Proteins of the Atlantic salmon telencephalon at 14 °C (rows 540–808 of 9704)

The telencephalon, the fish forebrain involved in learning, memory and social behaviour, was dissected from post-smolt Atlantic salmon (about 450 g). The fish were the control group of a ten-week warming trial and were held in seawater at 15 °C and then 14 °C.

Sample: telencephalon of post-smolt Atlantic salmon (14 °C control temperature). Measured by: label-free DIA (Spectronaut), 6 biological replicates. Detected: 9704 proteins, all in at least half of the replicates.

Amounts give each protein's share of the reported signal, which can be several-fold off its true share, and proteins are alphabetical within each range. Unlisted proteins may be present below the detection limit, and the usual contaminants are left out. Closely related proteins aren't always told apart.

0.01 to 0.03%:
abhd11 – Alpha/beta hydrolase domain-containing protein 11 [A0A1S3L3H5]
addb – Beta-adducin isoform X1 [A0A1S3PEM4]
AHSA1 – Activator of 90 kDa heat shock protein ATPase homolog 1 [B5X241]
aifm1 – Apoptosis-inducing factor 1, mitochondrial isoform X1 [A0A1S3LQT7]
ALDH2 – Aldehyde dehydrogenase, mitochondrial [B5X2T3]
ALDR – Aldose reductase [B5X9C6]
ANXA3 – Annexin [B5X999]
ap2m1 – AP-2 complex subunit mu-1 isoform X1 [A0A1S3QYI0]
apex1 – DNA-(apurinic or apyrimidinic site) endonuclease [B5DG28]
ARP5L – Actin-related protein 2/3 complex subunit 5 [B5XE62]
ASSY – Argininosuccinate synthase [B5XAP9]
atp1b3 – Sodium/potassium-transporting ATPase subunit beta [A0A1S3QX67]
atp6v1d – V-type proton ATPase subunit D [B5DG61]
atp8a1 – Phospholipid-transporting ATPase [A0A1S3RQI6]
bckdha – 2-oxoisovalerate dehydrogenase subunit alpha [A0A1S3T350]
bgn – Biglycan [A0A1S3LGW5]
C1QBP – Complement component 1 Q subcomponent-binding protein, mitochondrial [B5XAU5]
CAHZ – Carbonic anhydrase [B5X3I8]
CALB2 – Calretinin [B5XDV3]
capza2 – F-actin-capping protein subunit alpha [B5DG56]
CHCH3 – Coiled-coil-helix-coiled-coil-helix domain-containing protein 3, mitochondrial [B9ENR3]
ckb – creatine kinase [A0A1S3R2S5]
copa – Coatomer subunit alpha [A0A1S3LZ47]
ctsd – Cathepsin D [B5DFV6]
decr1 – 2,4-dienoyl-CoA reductase, mitochondrial [A0A1S3RWK6]
dj-1 – protein deglycase [Q8QHK5]
EF1A2 – Elongation factor 1-alpha [C0HAL2]
EFHD1 – EF-hand domain-containing protein 1 [B9EMH9]
EFHD2 – EF-hand domain-containing protein D2 [C0HBT4]
ENOG – phosphopyruvate hydratase [B5X3H5]
fah – Fumarylacetoacetase [A0A1S3KWU4]
fbxl16 – F-box/LRR-repeat protein 16 [A0A1S3S126]
g6pd – Glucose-6-phosphate 1-dehydrogenase [A0A1S3LHL5]
gad2 – Glutamate decarboxylase 2 [A0A1S3QAQ8]
glrx3 – Glutaredoxin-3 [A0A1S3T578]
GRAN – Grancalcin [B5X593]
GSTO1 – Glutathione S-transferase omega [B5X9Y8]
hmgb1 – High mobility group protein B1 isoform X1 [A0A1S3RNG0]
HMGB3 – High mobility group protein B3 [C0HBT7]
hnrnpk – Heterogeneous nuclear ribonucleoprotein K [A0A1S3PIZ5]
hprt1 – Hypoxanthine phosphoribosyltransferase [B5DFU2]
hsdl2 – Hydroxysteroid dehydrogenase-like protein 2 isoform X1 [A0A1S3LUF9]
immt – MICOS complex subunit MIC60 [A0A1S3SUZ0]
LEG – Galectin [B5X805]
LOC100195912 – Elongation factor 1-delta [A0A1S3KK57]
LOC100286406 – Collagen alpha-1(I) chain [A0A1S3S6G4]
LOC100286620 – DmX-like protein 2 [A0A1S3PTS6]
LOC100380643 – Filamin-A isoform X1 [A0A1S3LGS3]
LOC106560477 – phosphoglucomutase (alpha-D-glucose-1,6-bisphosphate-dependent) [A0A1S3KKP9]
LOC106560914 – Septin [A0A1S3KM71]
LOC106561671 – Phosphate carrier protein, mitochondrial [A0A1S3KRV5]
LOC106561826 – Synaptotagmin-7-like [A0A1S3KSJ1]
LOC106561960 – Rho GTPase-activating protein 1-like [A0A1S3KTG1]
LOC106562097 – Synaptic vesicle membrane protein VAT-1 homolog-like [A0A1S3KV19]
LOC106562710 – Very-long-chain 3-oxoacyl-CoA reductase-B-like [A0A1S3KWX6]
LOC106562968 – Microtubule-associated protein 1B-like [A0A1S3KXZ0]
LOC106563047 – Homer protein homolog 1-like isoform X1 [A0A1S3KZL7]
LOC106563498 – Pyruvate carboxylase [A0A1S3L238]
LOC106563679 – Wiskott-Aldrich syndrome protein family member [A0A1S3L2A5]
LOC106563967 – Acetyltransferase component of pyruvate dehydrogenase complex [A0A1S3L394]
LOC106565001 – Spectrin beta chain [A0A1S3L971]
LOC106565109 – ADP-ribosylation factor-like protein 8A [A0A1S3L8N5]
LOC106565619 – Cell division control protein 42 homolog [A0A1S3LBR5]
LOC106565658 – Serine/arginine-rich splicing factor 3 isoform X2 [A0A1S3LCB1]
LOC106566779 – Monoglyceride lipase-like isoform X1 [A0A1S3LI84]
LOC106566800 – Microtubule-associated protein RP/EB family member 1-like [A0A1S3LIM3]
LOC106566841 – Calcium-transporting ATPase [A0A1S3LIJ4]
LOC106567023 – Isocitrate dehydrogenase [A0A1S3LJX7]
LOC106567028 – Neural cell adhesion molecule L1-like isoform X1 [A0A1S3LK06]
LOC106567091 – Tubulin alpha chain [A0A1S3LKS7]
LOC106567106 – Rab GDP dissociation inhibitor [A0A1S3LKQ2]
LOC106567293 – 40S ribosomal protein S10-like isoform X1 [A0A1S3LN03]
LOC106567295 – Protein kinase C and casein kinase substrate in neurons protein 1-like [A0A1S3LM47]
LOC106567919 – Purkinje cell protein 4-like isoform X1 [A0A1S3LQZ6]
LOC106567969 – Clathrin heavy chain [A0A1S3LRC1]
LOC106568058 – Nucleolysin TIA-1 isoform p40-like isoform X3 [A0A1S3LRR1]
LOC106568155 – proton-translocating NAD(P)(+) transhydrogenase [A0A1S3LS59]
LOC106568739 – Profilin [A0A1S3LUZ9]
LOC106568946 – Ras-related protein Rab-3 [A0A1S3LWH1]
LOC106569146 – cAMP-dependent protein kinase [A0A1S3LXJ4]
LOC106569240 – calcium/calmodulin-dependent protein kinase [A0A1S3LYX7]
LOC106569508 – Glutamate decarboxylase 1-like isoform X1 [A0A1S3LZN5]
LOC106569608 – Calreticulin [A0A1S3M181]
LOC106569747 – Transcription factor BTF3 [A0A1S3M0U0]
LOC106569973 – Poliovirus receptor-like isoform X1 [A0A1S3M2Y1]
LOC106570151 – Zona pellucida sperm-binding protein 4-like [A0A1S3M417]
LOC106570470 – Calcium-binding mitochondrial carrier protein Aralar2-like [A0A1S3M5J1]
LOC106571041 – Dihydrolipoyllysine-residue succinyltransferase component of 2-oxoglutarate dehydrogenase complex, mitochondrial [A0A1S3M845]
LOC106571223 – Proteasome subunit alpha type [B5DGU4]
LOC106571745 – Beta-soluble NSF attachment protein isoform X1 [A0A1S3MBS3]
LOC106572064 – Protein 4.1-like isoform X1 [A0A1S3MEF8]
LOC106572118 – NSFL1 cofactor p47 [A0A1S3MEF0]
LOC106572123 – WD repeat-containing protein 7-like [A0A1S3MEF7]
LOC106572562 – 45 kDa calcium-binding protein [A0A1S3MGW8]
LOC106572961 – Ubiquitin-like modifier-activating enzyme 1 [A0A1S3MIW8]
LOC106572978 – Neural cell adhesion molecule L1.1-like [A0A1S3MIZ8]
LOC106573305 – Ubiquitin-conjugating enzyme E2 N [A0A1S3MKT9]
LOC106573361 – GTPase HRas-like [A0A1S3ML54]
LOC106573572 – Heterogeneous nuclear ribonucleoprotein M-like isoform X1 [A0A1S3MM80]
LOC106573845 – Aspartyl aminopeptidase [A0A1S3MPH1]
LOC106574143 – Guanine nucleotide-binding protein subunit beta-4 [A0A1S3MPV5]
LOC106574468 – Propionyl-CoA carboxylase beta chain, mitochondrial-like [A0A1S3MSS4]
LOC106575321 – Hemopexin [A0A1S3MVQ2]
LOC106575630 – Arp2/3 complex 34 kDa subunit [A0A1S3MX88]
LOC106575725 – NADH-ubiquinone oxidoreductase 75 kDa subunit, mitochondrial [A0A1S3MXP5]
LOC106575774 – Glycerol-3-phosphate dehydrogenase, mitochondrial [A0A1S3MXW7]
LOC106576319 – NADH-cytochrome b5 reductase [A0A1S3N0F0]
LOC106576428 – Guanine nucleotide-binding protein G(I) subunit alpha-1-like [A0A1S3N0S4]
LOC106577218 – 40S ribosomal protein S24 [A0A1S3N6B7]
LOC106577312 – Galectin [A0A1S3N5H6]
LOC106577423 – Dihydropyrimidinase-related protein 4-like [A0A1S3N730]
LOC106577507 – calcium/calmodulin-dependent protein kinase [A0A1S3N6N3]
LOC106577574 – Coronin [A0A1S3N703]
LOC106577969 – Purkinje cell protein 4-like protein 1 [A0A1S3N9I3]
LOC106578380 – Phosphatidylinositol 5-phosphate 4-kinase type-2 alpha isoform X1 [A0A1S3NBW1]
LOC106578385 – Protein disulfide-isomerase A4 [A0A1S3NB18]
LOC106578510 – Uncharacterized protein palmdb isoform X1 [A0A1S3NBN0]
LOC106579446 – H(+)-transporting two-sector ATPase [A0A1S3NHA0]
LOC106579831 – Drebrin-like protein isoform X1 [A0A1S3NJH0]
LOC106580667 – Sodium/potassium-transporting ATPase subunit beta [A0A1S3NPT9]
LOC106580690 – Dehydrogenase/reductase SDR family member 12-like isoform X1 [A0A1S3NPX7]
LOC106580748 – RNA-binding protein Nova-1-like isoform X1 [A0A1S3NQ87]
LOC106580806 – Limbic system-associated membrane protein-like isoform X1 [A0A1S3NRA1]
LOC106581053 – Protein NipSnap homolog 2-like [A0A1S3NSP6]
LOC106581816 – Uncharacterized protein C7orf57 homolog isoform X1 [A0A1S3NW90]
LOC106582286 – Microtubule-associated protein [A0A1S3NZ75]
LOC106582376 – Isocitrate dehydrogenase [A0A1S3NZU3]
LOC106582630 – Cytochrome c1, heme protein, mitochondrial-like [A0A1S3P123]
LOC106582677 – Electron transfer flavoprotein subunit beta [A0A1S3P1P4]
LOC106582844 – Band 4.1-like protein 1 isoform X1 [A0A1S3P2G1]
LOC106583055 – AMP deaminase [A0A1S3P423]
LOC106583425 – Ubiquitin carboxyl-terminal hydrolase [A0A1S3P624]
LOC106583524 – Metabotropic glutamate receptor 2-like [A0A1S3P6V2]
LOC106583605 – Keratin, type II cytoskeletal 8-like [A0A1S3P7C0]
LOC106584059 – Non-specific lipid-transfer protein-like isoform X1 [A0A1S3P9N4]
LOC106584129 – Uncharacterized protein LOC106584129 isoform X1 [A0A1S3PA46]
LOC106584215 – Proteasome subunit beta [A0A1S3PAY5]
LOC106584661 – Sorting and assembly machinery component 50 homolog A isoform X1 [A0A1S3PDF4]
LOC106584979 – V-type proton ATPase subunit a [A0A1S3PEX4]
LOC106585045 – Uncharacterized protein [A0A1S3PF82]
LOC106585124 – Serine/threonine-protein phosphatase [A0A1S3PGA5]
LOC106585487 – Cytochrome c oxidase subunit [A0A1S3PHX5]
LOC106587011 – Myosin-10 isoform X1 [A0A1S3PRH4]
LOC106588090 – Rho GDP-dissociation inhibitor 1-like [A0A1S3PX71]
LOC106588296 – Cytosolic non-specific dipeptidase-like [A0A1S3PZH2]
LOC106588412 – Poliovirus receptor-like isoform X1 [A0A1S3Q045]
LOC106589173 – 40S ribosomal protein S15a [A0A1S3Q3A6]
LOC106589465 [A0A1S3Q4P4]
LOC106589612 – Fatty acid synthase [A0A1S3Q5U3]
LOC106589748 – Gamma-adducin-like [A0A1S3Q6G0]
LOC106590138 – Tyrosine-protein kinase [A0A1S3QA05]
LOC106590467 – Pyruvate dehydrogenase E1 component subunit alpha [A0A1S3QC57]
LOC106591812 – Galectin [A0A1S3QEY3]
LOC106592593 – Dynamin-2-like [A0A1S3QHY9]
LOC106592786 – 26S proteasome non-ATPase regulatory subunit 13 [B5DGU8]
LOC106593115 – Fascin-like [A0A1S3QIR1]
LOC106596129 – Collagen alpha-2(VI) chain-like [A0A1S3QS93]
LOC106596253 – Enoyl-CoA delta isomerase 1, mitochondrial-like isoform X1 [A0A1S3QUD2]
LOC106597416 – Heat shock 70 kDa protein 4L-like [A0A1S3QVI0]
LOC106599468 – Receptor-type tyrosine-protein phosphatase N2-like isoform X1 [A0A1S3R1F8]
LOC106599679 – Beta-soluble NSF attachment protein-like isoform X1 [A0A1S3R3L8]
LOC106599871 – ADP-ribosylation factor [A0A1S3R4C1]
LOC106600434 – Ubiquitin carboxyl-terminal hydrolase [A0A1S3R4H6]
LOC106600551 – non-specific serine/threonine protein kinase [A0A1S3R523]
LOC106600981 – LIM and SH3 domain protein 1 [A0A1S3R945]
LOC106601350 – phenylalanine--tRNA ligase [A0A1S3R9E7]
LOC106601521 – Glial fibrillary acidic protein-like [A0A1S3RA50]
LOC106601877 – Elongation factor Tu [A0A1S3RDE3]
LOC106602380 – Neuronal membrane glycoprotein M6-a isoform X1 [A0A1S3RDL4]
LOC106602580 – NADH dehydrogenase [ubiquinone] iron-sulfur protein 8, mitochondrial [A0A1S3RFW2]
LOC106603034 – Serine/threonine-protein phosphatase [A0A1S3RH78]
LOC106603145 – Peroxiredoxin-5 [A0A1S3RI85]
LOC106603953 – Carbonic anhydrase [A0A1S3RPE9]
LOC106604030 – Serine/threonine-protein kinase DCLK1-like [A0A1S3RNC3]
LOC106604437 – Sodium/potassium-transporting ATPase subunit beta [A0A1S3RRR5]
LOC106605045 – Clathrin coat assembly protein AP180-like isoform X1 [A0A1S3RV98]
LOC106605576 – Ras-related protein ORAB-1-like [A0A1S3RX87]
LOC106605689 – Apolipoprotein Eb-like [A0A1S3RXT3]
LOC106605865 – [tau protein] kinase [A0A1S3RYK1]
LOC106607023 – Mucin-17-like isoform X1 [A0A1S3S3T0]
LOC106607199 – Multifunctional fusion protein [A0A1S3S4Y9]
LOC106607248 – Gamma-adducin-like isoform X1 [A0A1S3S5C3]
LOC106607459 – Microtubule-associated protein [A0A1S3S6D6]
LOC106607719 – Phytanoyl-CoA hydroxylase-interacting protein-like isoform X1 [A0A1S3S7Y4]
LOC106608136 – Heat shock protein HSP 90-alpha-like [A0A1S3SAI7]
LOC106608583 – Ras-related protein Rab-1B [A0A1S3SCL6]
LOC106608629 – Serine/threonine-protein phosphatase [A0A1S3SCV4]
LOC106608854 – GMP reductase [A0A1S3SDV2]
LOC106608861 – Prostaglandin reductase 1 [A0A1S3SDV1]
LOC106608986 – Protein NDRG2 [A0A1S3SEJ7]
LOC106609228 – Adenosylhomocysteinase [A0A1S3SFY5]
LOC106609359 – Gelsolin [A0A1S3SGX2]
LOC106609414 – 28 kDa heat- and acid-stable phosphoprotein-like isoform X1 [A0A1S3SH75]
LOC106609984 – Cytochrome b-c1 complex subunit 2, mitochondrial-like [A0A1S3SJN6]
LOC106611334 – enoyl-CoA hydratase [A0A1S3SRG1]
LOC106611568 – Protocadherin alpha-3-like [A0A1S3SSS0]
LOC106611772 – histidine--tRNA ligase [A0A1S3STX0]
LOC106611940 – Heterogeneous nuclear ribonucleoprotein A/B-like isoform X2 [A0A1S3SUT9]
LOC106612084 – Neutral alpha-glucosidase AB-like isoform X1 [A0A1S3SVN0]
LOC106612274 – neuroblast differentiation-associated protein AHNAK-like [A0A1S3SWQ6]
LOC106612535 – Alpha-2-macroglobulin-like isoform X1 [A0A1S3SY17]
LOC106612786 – Glyoxalase domain-containing protein 4-like [A0A1S3SZI4]
LOC106613594 – Dihydrolipoamide acetyltransferase component of pyruvate dehydrogenase complex [A0A1S3T4G1]
LOC106613934 – Methylcrotonoyl-CoA carboxylase subunit alpha, mitochondrial-like [A0A1S3T6P2]
lrpprc – Leucine-rich PPR motif-containing protein, mitochondrial [A0A1S3Q647]
map1a – Microtubule-associated protein 1A isoform X1 [A0A1S3KM37]
map1lc3a – Microtubule-associated protein 1 light chain 3 alpha [B5DFU3]
MCCC2 – methylcrotonoyl-CoA carboxylase [C0HAQ0]
MP2K2 – Dual specificity mitogen-activated protein kinase kinase 2 [B5X0Y3]
mt-atp8 – ATP synthase F(0) complex subunit 8 [P68529]
myp0 – Myelin P0 protein isoform X1 [A0A1S3M0Q5]
NDUA8 – NADH dehydrogenase [ubiquinone] 1 alpha subcomplex subunit 8 [B5XAG4]
ndufs2 – NADH dehydrogenase [ubiquinone] iron-sulfur protein 2, mitochondrial [A0A1S3SDB6]
ndufs4 – NADH dehydrogenase [ubiquinone] iron-sulfur protein 4, mitochondrial [A0A1S3M7E4]
NDUS7 – NADH dehydrogenase [ubiquinone] iron-sulfur protein 7, mitochondrial [B5X5Q7]
pafah1b1-1 – Lissencephaly-1 homolog A [B5X3Z6]
pafah1b1-2 – Lissencephaly-1 homolog B [B5X3C4]
pam – Peptidyl-glycine alpha-amidating monooxygenase isoform X1 [A0A1S3MDI1]
pbp – Phosphatidylethanolamine binding protein [B5DGG2]
pdhx – Dihydrolipoamide acetyltransferase component of pyruvate dehydrogenase complex [A0A1S3MKP3]
plxna1 – Plexin-A1 isoform X1 [A0A1S3L9B1]
PPIB – Peptidyl-prolyl cis-trans isomerase [B5X8F5]
PSA1 – Proteasome subunit alpha type [B5X959]
PSA3 – Proteasome subunit alpha type [B5X5D8]
PSB6 – Proteasome subunit beta [B5X963]
PSD3 – 26S proteasome non-ATPase regulatory subunit 3 [C0H9R1]
psma1 – Proteasome subunit alpha type [B5DG53]
psmb3 – Proteasome subunit beta [B5DGJ1]
psmd1 – 26S proteasome non-ATPase regulatory subunit 1 [A0A1S3MPT7]
pter – N-acetyltaurine hydrolase [B5X4Y9]
pura – Transcriptional activator protein Pur-alpha [A0A1S3SVX6]
QCR8 – Cytochrome b-c1 complex subunit 8 [B9ELX5]
QCR9 – Complex III subunit 9 [B5XA49]
RBM4B – RNA-binding protein 4B [B5DG79]
RL10A – Ribosomal protein [B5DGV1]
RL18 – 60S ribosomal protein L18 [B5XCY0]
RL30 – 60S ribosomal protein L30 [B5X5W5]
RL36 – 60S ribosomal protein L36 [B5X5S9]
RL6 – 60S ribosomal protein L6 [C0H7M0]
RL7 – 60S ribosomal protein L7 [B5DGW4]
ROA0 – Heterogeneous nuclear ribonucleoprotein A0 [B5X0T7]
rps2 – 40S ribosomal protein S2 [B5DGA8]
rps8 – 40S ribosomal protein S8 [B5DGK7]
rpsa – Small ribosomal subunit protein uS2 [B5DGB6]
RS11 – 40S ribosomal protein S11 [Q9DF27]
RS14 – 40S ribosomal protein S14 [B5DGX1]
RS28 – 40S ribosomal protein S28 [B5XA03]
rtn10 – Reticulon [A0A1S3S9Y7]
S10I – Protein S100 [B5X8K1]
samhd1 – Deoxynucleoside triphosphate triphosphohydrolase SAMHD1 [A0A1S3LGT9]
sbp1 – Methanethiol oxidase [A0A1S3RZI7]
sfxn1 – Sidoreflexin [A0A1S3SWJ0]
sh3glb2 – Endophilin-B2 isoform X1 [A0A1S3M2I5]
shmt2 – Serine hydroxymethyltransferase [B5X423]
SMD3 – Small nuclear ribonucleoprotein Sm D3 [B5XBB1]
SN25A – Multifunctional fusion protein [C0HAS0]
snd1 – Staphylococcal nuclease domain-containing protein [A0A1S3N1G0]
snx12 – Sorting nexin-12 isoform X1 [A0A1S3RTE6]
srm – Spermidine synthase [A0A1S3ME06]
SSDH – Succinate-semialdehyde dehydrogenase [B5X4J2]
SYAC – Alanine--tRNA ligase [B5X2C6]
SYDC – Aspartate--tRNA ligase, cytoplasmic [B5X3A5]
TMOD3 – Tropomodulin-3 [C0HBN6]
tnr – Tenascin-R isoform X1 [A0A1S3R146]
TYB12 – Thymosin beta [B5XAM0]
UB2L3 – Ubiquitin-conjugating enzyme E2 L3 [B5XD07]
ugpa – UTP--glucose-1-phosphate uridylyltransferase [A0A1S3L6H8]
vps35 – Vacuolar protein sorting-associated protein 35 [A0A1S3KTR4]
XPP1 – Xaa-Pro aminopeptidase 1 [B5X374]